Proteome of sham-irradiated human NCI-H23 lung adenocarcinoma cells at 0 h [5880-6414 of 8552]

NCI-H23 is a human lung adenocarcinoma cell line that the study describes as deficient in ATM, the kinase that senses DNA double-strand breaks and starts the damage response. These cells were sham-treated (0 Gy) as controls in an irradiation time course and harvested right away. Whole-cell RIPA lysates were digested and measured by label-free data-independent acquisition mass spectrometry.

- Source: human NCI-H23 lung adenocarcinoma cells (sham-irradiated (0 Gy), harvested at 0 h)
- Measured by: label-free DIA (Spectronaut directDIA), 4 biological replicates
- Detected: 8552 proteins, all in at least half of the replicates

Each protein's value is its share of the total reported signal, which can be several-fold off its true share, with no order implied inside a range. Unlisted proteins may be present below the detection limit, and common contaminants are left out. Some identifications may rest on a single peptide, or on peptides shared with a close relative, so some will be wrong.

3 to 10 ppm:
AACS (Acetoacetyl-CoA synthetase); ABCC10 (ATP-binding cassette sub-family C member 10); ABHD17A (Alpha/beta hydrolase domain-containing protein 17A); ABHD3 (Phospholipase ABHD3); ABHD6 (Monoacylglycerol lipase ABHD6); ACBD6 (Acyl-CoA-binding domain-containing protein 6); ACSS2 (Acetyl-coenzyme A synthetase, cytoplasmic); ADCY3 (Adenylate cyclase type 3); ADI1 (Acireductone dioxygenase); AGL (Glycogen debranching enzyme); AHR (Aryl hydrocarbon receptor); AIFM2 (Ferroptosis suppressor protein 1); ALG13 (UDP-N-acetylglucosamine transferase subunit ALG13); ANGEL1 (Protein angel homolog 1); ANKRD46 (Ankyrin repeat domain-containing protein 46); ANKRD52 (Serine/threonine-protein phosphatase 6 regulatory ankyrin repeat subunit C); ANPEP (Aminopeptidase N); ANTXR2 (Anthrax toxin receptor 2); AOC1 (Diamine oxidase [copper-containing]); AP1S2 (AP-1 complex subunit sigma-2); AP5M1 (AP-5 complex subunit mu-1); APBA3 (Amyloid-beta A4 precursor protein-binding family A member 3); APEX2 (DNA-(apurinic or apyrimidinic site) endonuclease 2).
APLP1 (Amyloid beta precursor like protein 1); APOBEC3F (DNA dC->dU-editing enzyme APOBEC-3F); ARHGAP8 (Rho GTPase-activating protein 8); ARHGEF11 (Rho guanine nucleotide exchange factor 11); ARID4B (AT-rich interactive domain-containing protein 4B); ARRB1 (Beta-arrestin-1); ARRDC1 (Arrestin domain-containing protein 1); ASAP2 (Arf-GAP with SH3 domain, ANK repeat and PH domain-containing protein 2); ASH1L (Histone-lysine N-methyltransferase ASH1L); ATAD5 (ATPase family AAA domain-containing protein 5); ATG12 (Ubiquitin-like protein ATG12); ATG13 (Autophagy-related protein 13); ATG14 (Beclin 1-associated autophagy-related key regulator); ATG4B (Cysteine protease ATG4B); ATG9A (Autophagy-related protein 9A); B3GALNT2 (UDP-GalNAc:beta-1,3-N-acetylgalactosaminyltransferase 2); BAG5 (BAG family molecular chaperone regulator 5); BANP (Protein BANP); BCAS3 (BCAS3 microtubule associated cell migration factor); BCAT1 (Branched-chain-amino-acid aminotransferase, cytosolic); BCL9 (B-cell CLL/lymphoma 9 protein); BHLHE40 (Class E basic helix-loop-helix protein 40); BPTF (Nucleosome-remodeling factor subunit BPTF).
BRAF (Serine/threonine-protein kinase B-raf); BRAP (BRCA1-associated protein); BRMS1 (Breast cancer metastasis-suppressor 1); C15orf40 (UPF0235 protein C15orf40); C19orf12 (Protein C19orf12); C1orf43 (Protein C1orf43); C6orf89 (Bombesin receptor-activated protein C6orf89); C7orf25 (UPF0415 protein C7orf25); CAMK2G (Calcium/calmodulin-dependent protein kinase type II subunit gamma); CAMSAP2 (Calmodulin-regulated spectrin-associated protein 2); CASP8 (Caspase-8); CAVIN3 (Caveolae-associated protein 3); CCDC102A (Coiled-coil domain-containing protein 102A); CCDC174 (Coiled-coil domain-containing protein 174); CCDC43 (Coiled-coil domain-containing protein 43); CCDC50 (Coiled-coil domain-containing protein 50); CCM2 (Cerebral cavernous malformations 2 protein); CCNL1 (Cyclin-L1); CDC42EP4 (Cdc42 effector protein 4); CDC45 (Cell division control protein 45 homolog); CDC6 (Cell division control protein 6 homolog); CDH10 (Cadherin-10); CENPC (Centromere protein C).
CENPQ (Centromere protein Q); CERS4 (Ceramide synthase 4); CGREF1 (Cell growth regulator with EF hand domain protein 1); CHAC2 (Glutathione-specific gamma-glutamylcyclotransferase 2); CHD9 (Chromodomain-helicase-DNA-binding protein 9); CHKA (Choline kinase alpha); CHPF (Chondroitin sulfate synthase 2); CHST3 (Carbohydrate sulfotransferase 3); CIC (Protein capicua homolog); CIR1 (Corepressor interacting with RBPJ 1); CIZ1 (CDKN1A interacting zinc finger protein 1); CLEC16A (Protein CLEC16A); CLGN (Calmegin); CLSPN (Claspin); CMA1 (Chymase); CMTR2 (Cap-specific mRNA (nucleoside-2'-O-)-methyltransferase 2); CNIH1 (Protein cornichon homolog 1); CNST (Consortin); CNTNAP5 (Contactin-associated protein-like 5); COL20A1 (Collagen alpha-1(XX) chain); COX10 (Protoheme IX farnesyltransferase, mitochondrial); CPNE7 (Copine-7); CRACR2A (EF-hand calcium-binding domain-containing protein 4B).
CREB5 (Cyclic AMP-responsive element-binding protein 5); CRTC2 (CREB-regulated transcription coactivator 2); CSGALNACT1 (Chondroitin sulfate N-acetylgalactosaminyltransferase 1); CTDSP2 (Carboxy-terminal domain RNA polymerase II polypeptide A small phosphatase 2); CTH (Cystathionine gamma-lyase); CTHRC1 (Collagen triple helix repeat-containing protein 1); CTIF (CBP80/20-dependent translation initiation factor); CTU2 (Cytoplasmic tRNA 2-thiolation protein 2); CUEDC2 (CUE domain-containing protein 2); CYB5R2 (NADH-cytochrome b5 reductase 2); CYP27B1 (25-hydroxyvitamin D-1 alpha hydroxylase, mitochondrial); D2HGDH (D-2-hydroxyglutarate dehydrogenase, mitochondrial); DCLK1 (Serine/threonine-protein kinase DCLK1); DDX60 (Probable ATP-dependent RNA helicase DDX60); DIP2C (Disco-interacting protein 2 homolog C); DLGAP4 (Disks large-associated protein 4); DMAP1 (DNA methyltransferase 1-associated protein 1); DOLK (Dolichol kinase); DPYSL5 (Dihydropyrimidinase-related protein 5); DROSHA (Ribonuclease 3); DST (Dystonin); DTNB (Dystrobrevin beta); DTX2 (Probable E3 ubiquitin-protein ligase DTX2).
DUSP11 (RNA/RNP complex-1-interacting phosphatase); DYNLT3 (Dynein light chain Tctex-type 3); EAF2 (ELL-associated factor 2); EBAG9 (Receptor-binding cancer antigen expressed on SiSo cells); EDIL3 (EGF-like repeat and discoidin I-like domain-containing protein 3); EEF2K (Eukaryotic elongation factor 2 kinase); EFNA5 (Ephrin-A5); EHHADH (Peroxisomal bifunctional enzyme); EHMT1 (Histone-lysine N-methyltransferase EHMT1); EIF2B2 (Translation initiation factor eIF2B subunit beta); EIF2B5 (Translation initiation factor eIF2B subunit epsilon); EIF4EBP1 (Eukaryotic translation initiation factor 4E-binding protein 1); EIF4ENIF1 (Eukaryotic translation initiation factor 4E transporter); ELFN1 (Protein ELFN1); ELP4 (Elongator complex protein 4); ENDOG (Endonuclease G, mitochondrial); ENOSF1 (Mitochondrial enolase superfamily member 1); EOLA1/EOLA2 (Protein EOLA1); EPHA5 (Ephrin type-A receptor 5); ERC2 (ERC protein 2); ERCC4 (DNA repair endonuclease XPF); ERCC5 (DNA excision repair protein ERCC-5); ERF (ETS domain-containing transcription factor ERF).
ERO1B (ERO1-like protein beta); ERVK3-1 (Endogenous retrovirus group K3 member 1); ERVMER34-1 (Endogenous retroviral envelope protein HEMO); ESPL1 (Separin); ESYT3 (Extended synaptotagmin-3); EXO1 (Exonuclease 1); F8A1 (40-kDa huntingtin-associated protein); FADS1 (Acyl-CoA (8-3)-desaturase); FAM118B (Protein FAM118B); FBRS (Fibrosin); FBXL19 (F-box/LRR-repeat protein 19); FBXW11 (F-box/WD repeat-containing protein 11); FHIP2A (FHF complex subunit HOOK interacting protein 2A); FIGNL1 (Fidgetin-like protein 1); FN3K (Fructosamine-3-kinase); FRY (FRY microtubule binding protein); FYTTD1 (UAP56-interacting factor); FZD6 (Frizzled-6); GABPB2 (GA binding protein transcription factor subunit beta 2); GALNT11 (Polypeptide N-acetylgalactosaminyltransferase 11); GAS2L1 (GAS2-like protein 1); GBF1 (Golgi-specific brefeldin A-resistance guanine nucleotide exchange factor 1); GGT7 (Glutathione hydrolase 7).
GIGYF1 (GRB10-interacting GYF protein 1); GJA1 (Gap junction alpha-1 protein); GMIP (GEM-interacting protein); GNPTG (N-acetylglucosamine-1-phosphotransferase subunit gamma); GON4L (GON-4-like protein); GPAM (Glycerol-3-phosphate acyltransferase 1, mitochondrial); GPC4 (Glypican-4); GPR180 (Integral membrane protein GPR180); GPRC5C (G-protein coupled receptor family C group 5 member C); GRB14 (Growth factor receptor-bound protein 14); GSTT1 (Glutathione S-transferase theta-1); HAUS2 (HAUS augmin-like complex subunit 2); HAUS3 (HAUS augmin-like complex subunit 3); HEATR3 (HEAT repeat-containing protein 3); HEBP2 (Heme-binding protein 2); HECTD3 (E3 ubiquitin-protein ligase HECTD3); HERC2 (E3 ubiquitin-protein ligase HERC2); HIKESHI (Protein Hikeshi); HLX (H2.0 like homeobox); HPS3 (BLOC-2 complex member HPS3); HS1BP3 (HCLS1-binding protein 3); HYCC1 (Hyccin); IBTK (Inhibitor of Bruton tyrosine kinase).
ICOSLG (ICOS ligand); IFT25 (Intraflagellar transport protein 25 homolog); IFT80 (Intraflagellar transport protein 80 homolog); IGFBP7 (Insulin-like growth factor-binding protein 7); INSR (Insulin receptor); INTS15 (Integrator complex subunit 15); IQSEC1 (IQ motif and SEC7 domain-containing protein 1); IQSEC2 (IQ motif and SEC7 domain-containing protein 2); IRAK1 (Interleukin-1 receptor-associated kinase 1); IRF3 (Interferon regulatory factor 3); ISG20 (Interferon-stimulated gene 20 kDa protein); ISOC2 (Isochorismatase domain-containing protein 2); IVNS1ABP (Influenza virus NS1A-binding protein); JAG2 (Protein jagged-2); KAT2A (Histone acetyltransferase KAT2A); KAT7 (Histone acetyltransferase KAT7); KATNB1 (Katanin p80 WD40 repeat-containing subunit B1); KCTD10 (BTB/POZ domain-containing adapter for CUL3-mediated RhoA degradation protein 3); KCTD3 (BTB/POZ domain-containing protein KCTD3); KDM4A (Lysine-specific demethylase 4A); KHDRBS3 (KH RNA binding domain containing, signal transduction associated 3); KHNYN (Protein KHNYN); KIF15 (Kinesin-like protein KIF15).
KIF16B (Kinesin-like protein KIF16B); KIF18A (Kinesin-like protein KIF18A); KIF1C (Kinesin-like protein KIF1C); KIF20A (Kinesin-like protein KIF20A); KIFAP3 (Kinesin-associated protein 3); KLF10 (Krueppel-like factor 10); KXD1 (KxDL motif-containing protein 1); L1RE1 (LINE-1 retrotransposable element ORF1 protein); LAPTM4B (Lysosomal-associated transmembrane protein 4B); LEPROTL1 (Leptin receptor overlapping transcript-like 1); LGALS7 (Galectin-7); LIMK1 (LIM domain kinase 1); LIN37 (Protein lin-37 homolog); LIN9 (Protein lin-9 homolog); LLGL2 (LLGL scribble cell polarity complex component 2); LPGAT1 (Acyl-CoA:lysophosphatidylglycerol acyltransferase 1); LRBA (LPS responsive beige-like anchor protein); LRCH1 (Leucine-rich repeat and calponin homology domain-containing protein 1); LRIG2 (Leucine-rich repeats and immunoglobulin-like domains protein 2); LRP1 (Prolow-density lipoprotein receptor-related protein 1); LRRC42 (Leucine-rich repeat-containing protein 42); LRRC8B (Volume-regulated anion channel subunit LRRC8B); LRRTM1 (Leucine-rich repeat transmembrane neuronal protein 1).
MAD2L1BP (MAD2L1-binding protein); MAL2 (Protein MAL2); MALT1 (Mucosa-associated lymphoid tissue lymphoma translocation protein 1); MAP3K7 (Mitogen-activated protein kinase kinase kinase 7); MAPK8 (Mitogen-activated protein kinase 8); MAPKAPK2 (MAP kinase-activated protein kinase 2); MARCHF6 (E3 ubiquitin-protein ligase MARCHF6); MAST2 (Microtubule-associated serine/threonine-protein kinase 2); MBOAT2 (Membrane-bound glycerophospholipid O-acyltransferase 2); MECOM (Histone-lysine N-methyltransferase MECOM); MED11 (Mediator of RNA polymerase II transcription subunit 11); MED13 (Mediator of RNA polymerase II transcription subunit 13); MED28 (Mediator of RNA polymerase II transcription subunit 28); MELK (Maternal embryonic leucine zipper kinase); METTL2A (tRNA N(3)-cytidine methyltransferase METTL2A); MFGE8 (Lactadherin); MGAT4B (Alpha-1,3-mannosyl-glycoprotein 4-beta-N-acetylglucosaminyltransferase B); MGRN1 (E3 ubiquitin-protein ligase MGRN1); MICAL2 ([F-actin]-monooxygenase MICAL2); MICAL3 ([F-actin]-monooxygenase MICAL3); MINDY3 (Ubiquitin carboxyl-terminal hydrolase MINDY-3); MIS18A (Protein Mis18-alpha); MMAA (Methylmalonic aciduria type A protein, mitochondrial).
MMACHC (Cyanocobalamin reductase / alkylcobalamin dealkylase); MOB1B (MOB kinase activator 1B); MON1A (Vacuolar fusion protein MON1 homolog A); MOSPD1 (Motile sperm domain-containing protein 1); MREG (Melanoregulin); MRTFA (Myocardin related transcription factor A); MSL1 (Male-specific lethal 1 homolog); MT-ATP8 (ATP synthase F(0) complex subunit 8); MT-ND1 (NADH-ubiquinone oxidoreductase chain 1); MTCL2 (Microtubule cross-linking factor 2); MTMR2 (Phosphatidylinositol-3,5-bisphosphate 3-phosphatase MTMR2); MUTYH (Adenine DNA glycosylase); MVK (Mevalonate kinase); MXRA7 (Matrix-remodeling-associated protein 7); MYO9A (Unconventional myosin-IXa); MYSM1 (Deubiquitinase MYSM1); NADK (NAD kinase); NAGLU (Alpha-N-acetylglucosaminidase); NAGPA (N-acetylglucosamine-1-phosphodiester alpha-N-acetylglucosaminidase); NAGS (N-acetylglutamate synthase, mitochondrial); NCK2 (Cytoplasmic protein NCK2); NCR3LG1 (Natural cytotoxicity triggering receptor 3 ligand 1); NDUFAF6 (NADH dehydrogenase (ubiquinone) complex I, assembly factor 6).
NDUFC1 (NADH dehydrogenase [ubiquinone] 1 subunit C1, mitochondrial); NEIL2 (Endonuclease 8-like 2); NFKBIA (NF-kappa-B inhibitor alpha); NFKBIE (NF-kappa-B inhibitor epsilon); NGRN (Neugrin); NHEJ1 (Non-homologous end-joining factor 1); NISCH (Nischarin); NMI (N-myc-interactor); NMRAL1 (NmrA-like family domain-containing protein 1); NMT2 (Glycylpeptide N-tetradecanoyltransferase 2); NPM3 (Nucleoplasmin-3); NR3C1 (Glucocorticoid receptor); NR4A2 (Nuclear receptor subfamily 4 group A member 2); NSRP1 (Nuclear speckle splicing regulatory protein 1); OAF (Out at first protein homolog); OBI1 (ORC ubiquitin ligase 1); OPTN (Optineurin); ORC1 (Origin recognition complex subunit 1); OSBPL10 (Oxysterol-binding protein-related protein 10); OSBPL11 (Oxysterol-binding protein-related protein 11); OSBPL5 (Oxysterol-binding protein-related protein 5); OTUD4 (OTU domain-containing protein 4); OTULIN (Ubiquitin thioesterase otulin).
P4HTM (Transmembrane prolyl 4-hydroxylase); PALM (Paralemmin-1); PALMD (Palmdelphin); PAQR7 (Membrane progestin receptor alpha); PATJ (InaD-like protein); PATZ1 (POZ-, AT hook-, and zinc finger-containing protein 1); PCMTD2 (Protein-L-isoaspartate O-methyltransferase domain-containing protein 2); PDLIM2 (PDZ and LIM domain protein 2); PDRG1 (p53 and DNA damage-regulated protein 1); PET117 (Protein PET117 homolog, mitochondrial); PEX12 (Peroxisome assembly protein 12); PEX26 (Peroxisome assembly protein 26); PGAP4 (GPI-N-acetylgalactosamine transferase PGAP4); PHC3 (Polyhomeotic-like protein 3); PHF8 (Histone lysine demethylase PHF8); PI4K2B (Phosphatidylinositol 4-kinase type 2-beta); PIAS2 (E3 SUMO-protein ligase PIAS2); PIAS3 (E3 SUMO-protein ligase PIAS3); PIBF1 (Progesterone-induced-blocking factor 1); PIGH (Phosphatidylinositol N-acetylglucosaminyltransferase subunit H); PIP4K2B (Phosphatidylinositol 5-phosphate 4-kinase type-2 beta); PITPNM1 (Membrane-associated phosphatidylinositol transfer protein 1); PKIG (cAMP-dependent protein kinase inhibitor gamma).
PLEKHA1 (Pleckstrin homology domain containing A1); PLEKHO2 (Pleckstrin homology domain-containing family O member 2); PLSCR1 (Phospholipid scramblase 1); PLSCR3 (Phospholipid scramblase 3); PML (Protein PML); PNMA1 (Paraneoplastic antigen Ma1); POLR3D (DNA-directed RNA polymerase III subunit RPC4); POLR3G (DNA-directed RNA polymerase III subunit RPC7); POMP (Proteasome maturation protein); POMT2 (Protein O-mannosyl-transferase 2); POT1 (Protection of telomeres protein 1); PPP1R12C (Protein phosphatase 1 regulatory subunit 12C); PPP1R9A (Neurabin-1); PPT2 (Lysosomal thioesterase PPT2); PRAME (Melanoma antigen preferentially expressed in tumors); PRDM2 (PR domain zinc finger protein 2); PRKAB1 (5'-AMP-activated protein kinase subunit beta-1); PRKCD (Protein kinase C delta type); PRPF40B (Pre-mRNA-processing factor 40 homolog B); PTEN (Phosphatidylinositol 3,4,5-trisphosphate 3-phosphatase and dual-specificity protein phosphatase PTEN); PTPN9 (Tyrosine-protein phosphatase non-receptor type 9); PTPRJ (Receptor-type tyrosine-protein phosphatase eta); PYROXD1 (Pyridine nucleotide-disulfide oxidoreductase domain-containing protein 1).
RABEP2 (Rab GTPase-binding effector protein 2); RABGEF1 (Rab5 GDP/GTP exchange factor); RAD1 (Cell cycle checkpoint protein RAD1); RAD54L (DNA repair and recombination protein RAD54-like); RAI1 (Retinoic acid-induced protein 1); RALGAPA1 (Ral GTPase activating protein catalytic subunit alpha 1); RANBP10 (Ran-binding protein 10); RANBP6 (Ran-binding protein 6); RANBP9 (Ran-binding protein 9); RAPGEF6 (Rap guanine nucleotide exchange factor 6); RASA1 (Ras GTPase-activating protein 1); RASA2 (Ras GTPase-activating protein 2); RASA3 (Ras GTPase-activating protein 3); RBM4B (RNA-binding protein 4B); RCBTB1 (RCC1 and BTB domain-containing protein 1); RFFL (E3 ubiquitin-protein ligase rififylin); RFXAP (Regulatory factor X-associated protein); RHOB (Rho-related GTP-binding protein RhoB); RNASET2 (Ribonuclease T2); RND3 (Rho-related GTP-binding protein RhoE); RNF113A (E3 ubiquitin-protein ligase RNF113A); RNF138 (E3 ubiquitin-protein ligase RNF138); RNF139 (E3 ubiquitin-protein ligase RNF139).
RNF14 (E3 ubiquitin-protein ligase RNF14); RNFT1 (E3 ubiquitin-protein ligase RNFT1); ROR2 (Tyrosine-protein kinase transmembrane receptor ROR2); RP9 (Retinitis pigmentosa 9 protein); RPAIN (RPA-interacting protein); RPGRIP1L (Protein fantom); RPS26 (Small ribosomal subunit protein eS26); RPS6KA4 (Ribosomal protein S6 kinase alpha-4); RPS6KB1 (Ribosomal protein S6 kinase beta-1); RRP8 (Ribosomal RNA-processing protein 8); RTN1 (Reticulon-1); SAC3D1 (SAC3 domain-containing protein 1); SASS6 (Spindle assembly abnormal protein 6 homolog); SCD5 (Stearoyl-CoA desaturase 5); SDF2 (Stromal cell-derived factor 2); SEC14L2 (SEC14-like protein 2); SEMA6B (Semaphorin-6B); SENP6 (Sentrin-specific protease 6); SESN2 (Sestrin-2); SETD9 (SET domain-containing protein 9); SETX (Probable helicase senataxin); SGCE (Sarcoglycan epsilon); SGTB (Small glutamine-rich tetratricopeptide repeat-containing protein beta).
SH3KBP1 (SH3 domain-containing kinase-binding protein 1); SIAE (Sialate O-acetylesterase); SIDT2 (SID1 transmembrane family member 2); SKA1 (SKA complex subunit 1); SLC23A2 (Solute carrier family 23 member 2); SLC25A21 (Mitochondrial 2-oxodicarboxylate carrier); SLC25A35 (Solute carrier family 25 member 35); SLC25A37 (Mitoferrin-1); SLC25A39 (Mitochondrial glutathione transporter SLC25A39); SLC27A1 (Long-chain fatty acid transport protein 1); SLC27A2 (Long-chain fatty acid transport protein 2); SLC27A3 (Long-chain fatty acid transport protein 3); SLC35A1 (CMP-sialic acid transporter); SLC35C1 (GDP-fucose transporter 1); SLC35F5 (Solute carrier family 35 member F5); SLC38A10 (Solute carrier family 38 member 10); SLC38A2 (Sodium-coupled neutral amino acid symporter 2); SLC38A9 (Neutral amino acid transporter 9); SLC41A1 (Solute carrier family 41 member 1); SLC44A1 (Choline transporter-like protein 1); SLC6A6 (Sodium- and chloride-dependent taurine transporter); SLFN11 (Schlafen family member 11); SLITRK6 (SLIT and NTRK-like protein 6).
SMG1 (Serine/threonine-protein kinase SMG1); SMG7 (Nonsense-mediated mRNA decay factor SMG7); SMG9 (Nonsense-mediated mRNA decay factor SMG9); SMPD1 (Sphingomyelin phosphodiesterase); SMPD2 (Sphingomyelin phosphodiesterase 2); SMPDL3B (Acid sphingomyelinase-like phosphodiesterase 3b); SNAPC2 (snRNA-activating protein complex subunit 2); SOS1 (Son of sevenless homolog 1); SOWAHB (Ankyrin repeat domain-containing protein SOWAHB); SPECC1L (Cytospin-A); SPICE1 (Spindle and centriole-associated protein 1); SPINDOC (Spindlin interactor and repressor of chromatin-binding protein); SPRED2 (Sprouty-related, EVH1 domain-containing protein 2); SREK1IP1 (Protein SREK1IP1); SRP19 (Signal recognition particle 19 kDa protein); SSH3 (Protein phosphatase Slingshot homolog 3); STAMBPL1 (AMSH-like protease); STARD3 (StAR-related lipid transfer protein 3); STAT5B (Signal transducer and activator of transcription 5B); STK39 (STE20/SPS1-related proline-alanine-rich protein kinase); STX11 (Syntaxin-11); SUPT7L (STAGA complex 65 subunit gamma); SYNGR1 (Synaptogyrin-1).
SYNGR3 (Synaptogyrin-3); SYNJ1 (Synaptojanin-1); SYNPO (Synaptopodin); SYTL4 (Synaptotagmin-like protein 4); TAF1A (TATA box-binding protein-associated factor RNA polymerase I subunit A); TAF5L (TAF5-like RNA polymerase II p300/CBP-associated factor-associated factor 65 kDa subunit 5L); TAFAZZIN (Tafazzin); TAOK2 (Serine/threonine-protein kinase TAO2); TARBP2 (RISC-loading complex subunit TARBP2); TCF12 (Transcription factor 12); TCF7L2 (Transcription factor 7-like 2); TENM3 (Teneurin-3); TENT2 (Poly(A) RNA polymerase GLD2); TENT4B (Terminal nucleotidyltransferase 4B); TESC (Calcineurin B homologous protein 3); TGFB2 (Transforming growth factor beta-2 proprotein); TICRR (Treslin); TIPIN (TIMELESS-interacting protein); TKFC (Triokinase/FMN cyclase); TLCD3A (TLC domain-containing protein 3A); TLE1 (Transducin-like enhancer protein 1); TMEM128 (Transmembrane protein 128); TMEM135 (Transmembrane protein 135).
TMEM218 (Transmembrane protein 218); TMEM222 (Transmembrane protein 222); TMEM243 (Transmembrane protein 243); TMEM35B (Transmembrane protein 35B); TMEM52B (Transmembrane protein 52B); TMEM68 (DGAT1/2-independent enzyme synthesizing storage lipids); TMEM94 (Transmembrane protein 94); TNFAIP2 (Tumor necrosis factor alpha-induced protein 2); TNFRSF12A (Tumor necrosis factor receptor superfamily member 12A); TNRC18 (Trinucleotide repeat-containing gene 18 protein); TOGARAM1 (TOG array regulator of axonemal microtubules protein 1); TONSL (Tonsoku-like protein); TOP3B (DNA topoisomerase 3-beta-1); TOP6BL (Chromosome 11 open reading frame 80); TPMT (Thiopurine S-methyltransferase); TPP2 (Tripeptidyl-peptidase 2); TRAF1 (TNF receptor-associated factor 1); TRAPPC10 (Trafficking protein particle complex subunit 10); TRIM3 (Tripartite motif-containing protein 3); TRIM32 (E3 ubiquitin-protein ligase TRIM32); TRIP12 (E3 ubiquitin-protein ligase); TRMT2A (tRNA (uracil-5-)-methyltransferase homolog A); TRMT61A (tRNA (adenine(58)-N(1))-methyltransferase catalytic subunit TRMT61A).
TROAP (Tastin); TSC22D4 (TSC22 domain family protein 4); TSEN2 (tRNA-splicing endonuclease subunit Sen2); TSEN54 (tRNA splicing endonuclease subunit 54); TSHZ3 (Teashirt homolog 3); TSPAN15 (Tetraspanin-15); TSPAN9 (Tetraspanin-9); TTC13 (Tetratricopeptide repeat protein 13); TTC14 (Tetratricopeptide repeat protein 14); TTC21B (Tetratricopeptide repeat protein 21B); TTI2 (TELO2-interacting protein 2); TTPAL (Alpha-tocopherol transfer protein-like); TUBGCP5 (Gamma-tubulin complex component 5); TVP23C/TVP23B (Golgi apparatus membrane protein TVP23 homolog C); TYW5 (tRNA wybutosine-synthesizing protein 5); UBASH3A (Ubiquitin-associated and SH3 domain-containing protein A); UBE2E2 (Ubiquitin-conjugating enzyme E2 E2); UBP1 (Upstream-binding protein 1); UBR7 (Putative E3 ubiquitin-protein ligase UBR7); USP16 (Ubiquitin carboxyl-terminal hydrolase 16); USP30 (Ubiquitin carboxyl-terminal hydrolase 30); USP36 (Ubiquitin carboxyl-terminal hydrolase 36); VANGL1 (Vang-like protein 1).
VCPIP1 (Deubiquitinating protein VCPIP1); VPS13B (Intermembrane lipid transfer protein VPS13B); WDR41 (WD repeat-containing protein 41); WDR54 (WD repeat-containing protein 54); WDR91 (WD repeat-containing protein 91); WWP2 (NEDD4-like E3 ubiquitin-protein ligase WWP2); XPA (DNA repair protein complementing XP-A cells); ZBED1 (E3 SUMO-protein ligase ZBED1); ZBTB1 (Zinc finger and BTB domain-containing protein 1); ZC3H8 (Zinc finger CCCH domain-containing protein 8); ZCCHC3 (Zinc finger CCHC domain-containing protein 3); ZCCHC9 (Zinc finger CCHC domain-containing protein 9); ZDHHC23 (Palmitoyltransferase ZDHHC23); ZDHHC7 (Palmitoyltransferase ZDHHC7); ZDHHC9 (Palmitoyltransferase); ZFYVE26 (Zinc finger FYVE domain-containing protein 26); ZHX1 (Zinc fingers and homeoboxes protein 1); ZKSCAN1 (Zinc finger protein with KRAB and SCAN domains 1); ZMAT3 (Zinc finger matrin-type protein 3); ZMYM4 (Zinc finger MYM-type protein 4); ZNF205 (Transcriptional repressor RHIT); ZNF385A (Zinc finger protein 385A); ZNF418 (Zinc finger protein 418).
ZNF451 (E3 SUMO-protein ligase ZNF451); ZNF461 (Zinc finger protein 461); ZNF48 (Zinc finger protein 48); ZNF512B (Zinc finger protein 512B); ZNF668 (Zinc finger protein 668); ZNG1B/ZNG1A (Zinc-regulated GTPase metalloprotein activator 1B).